Protein MLP1 (MLP1), Saccharomyces cerevisiae

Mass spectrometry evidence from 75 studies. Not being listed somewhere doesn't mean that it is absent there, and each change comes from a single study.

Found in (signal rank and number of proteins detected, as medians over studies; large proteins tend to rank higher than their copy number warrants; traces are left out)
colonies  no. 860 of 2500 (1 study)
cultured cells  no. 1000 of 3400 (64 studies, middle half 740 to 1300)
meiotic cells  no. 1500 of 2600 (1 study)

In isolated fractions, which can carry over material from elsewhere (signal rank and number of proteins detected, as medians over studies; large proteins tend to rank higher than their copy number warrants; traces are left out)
cultured cells, nucleus  no. 100 of 3400 (1 study)
cultured cells, chromatin  no. 240 of 4300 (2 studies, 23 to 460)
cultured cells, size-exclusion fraction 5 (high molecular weight)  no. 140 of 610 (1 study)
cultured cells, size-exclusion fraction 6 (high molecular weight)  no. 150 of 580 (1 study)
cultured cells, crude membranes  no. 520 of 3500 (1 study)
cultured cells, ER membranes, Rtn1 immunoisolation  no. 630 of 2300 (1 study)
cultured cells, ER membranes, Elo3 immunoisolation  no. 620 of 2100 (1 study)
cultured cells, soluble fraction  no. 740 of 2700 (2 studies, 710 to 770)
cultured cells, 1,000 g pellet  no. 1000 of 3900 (1 study)
cultured cells, 6,000 g pellet  no. 1100 of 4000 (1 study)

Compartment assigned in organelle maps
nuclear envelope  yeast cells

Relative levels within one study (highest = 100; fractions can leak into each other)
fractions of cultured cells: whole 100, crude membranes 39, ER membranes, Rtn1 immunoisolation 28, carbonate-washed membranes 26
fractions of cultured cells: 100 kDa filter retentate 100, 30 kDa filter retentate 49, 50 kDa filter retentate 48
fractions of cultured cells: 1,000 g pellet 100, 6,000 g pellet 89, 3,000 g pellet 85, cytosol 51, down to 24,000 g pellet 1

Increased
nitrogen limitation (C/N 30) vs carbon limitation [Saccharomyces cerevisiae chemostat cultures at dilution rate 0.2 per hour]: 1.4× (n=2)
37 °C for 60 min vs 25 °C, Hsf1-depleted Msn2/4-deleted cells [Saccharomyces cerevisiae cells]: 2.1× (n=3)
Hsf1 depletion with Msn2/Msn4 deletion vs wild type, at 37 °C for 60 min [Saccharomyces cerevisiae cells]: 3.5× (n=3)
Hsf1 depletion with Msn2/Msn4 deletion vs wild type, at 42 °C for 60 min [Saccharomyces cerevisiae cells]: 3.3× (n=3)
42 °C for 30 min vs 25 °C, control strain [Saccharomyces cerevisiae anchor-away strain cells]: 1.7× (n=3); this study has 2 more such comparisons

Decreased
46 °C for 10 min vs 25 °C [soluble fraction of Saccharomyces cerevisiae cultures]: 5.4× (n=3)
46 °C for 30 min vs 25 °C [soluble fraction of Saccharomyces cerevisiae cultures]: 7.5× (n=3)
Zeocin vs untreated, in wild-type cells [chromatin fraction of alpha-factor G1-arrested Saccharomyces cerevisiae cells]: 2.1× (n=3)
nocodazole mitotic arrest (90 min) vs early S-phase (30 min) after release from G1 [W303 Saccharomyces cerevisiae cells synchronized in G1 with alpha factor and released]: 1.5× (n=3)
strain YSy764 vs wild-type BY4741, both in SCG medium [Saccharomyces cerevisiae cells]: 1.6× (n=3)

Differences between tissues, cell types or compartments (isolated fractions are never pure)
pellet vs supernatant fraction, unstressed [high-speed sedimentation fractions of cross-linked lysate of Saccharomyces cerevisiae cells expressing Myc-tagged Tpk3]: 2.4× higher (n=3)
Elo3-isolated ER membranes vs whole cell lysate [Saccharomyces cerevisiae cells expressing Elo3 bait grown in SCD complete medium]: 1.5× lower (n=3)
Rtn1-isolated ER membranes vs whole cell lysate [Saccharomyces cerevisiae cells expressing Rtn1 bait grown in SCD complete medium]: 1.6× lower (n=3)

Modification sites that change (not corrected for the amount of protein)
S1242 phosphorylation (Q02455): 8 days of starvation vs exponential growth, both untreated [Saccharomyces cerevisiae cells grown in SD medium]: 2.5× lower (n=3)
S1678 phosphorylation (Q02455): starvation vs exponential growth [Saccharomyces cerevisiae BY4741 cells]: 2.2× lower (n=2)
S1703 phosphorylation (Q02455): nitrogen starvation vs exponential growth, wild type [Saccharomyces cerevisiae wild-type cells grown in synthetic dextrose complete medium]: 2.1× lower (n=6)
S1731 phosphorylation (Q02455): 8 days of starvation vs exponential growth, both untreated [Saccharomyces cerevisiae cells grown in SD medium]: 4.5× lower (n=3)
S1731 phosphorylation (Q02455): nitrogen starvation vs exponential growth, wild type [Saccharomyces cerevisiae wild-type cells grown in synthetic dextrose complete medium]: 1.8× lower (n=6)
S333 phosphorylation (Q02455): heat shock vs exponential growth, both untreated [Saccharomyces cerevisiae cells grown in SD medium]: quantified only in heat shock untreated (n=3)
S333 phosphorylation (Q02455): starvation vs exponential growth [Saccharomyces cerevisiae BY4741 cells]: 72× higher (n=2)
T131 phosphorylation (Q02455): nitrogen starvation vs exponential growth, wild type [Saccharomyces cerevisiae wild-type cells grown in synthetic dextrose complete medium]: 1.6× higher (n=6)
T1847 phosphorylation (Q02455): nitrogen starvation vs exponential growth, wild type [Saccharomyces cerevisiae wild-type cells grown in synthetic dextrose complete medium]: 2.3× lower (n=6)
T337 phosphorylation (Q02455): 8 days of starvation vs exponential growth, both untreated [Saccharomyces cerevisiae cells grown in SD medium]: 33× higher (n=3)
T337 phosphorylation (Q02455): heat shock vs exponential growth, both untreated [Saccharomyces cerevisiae cells grown in SD medium]: 4× higher (n=3)
T337 phosphorylation (Q02455): starvation vs exponential growth [Saccharomyces cerevisiae BY4741 cells]: 23× higher (n=2)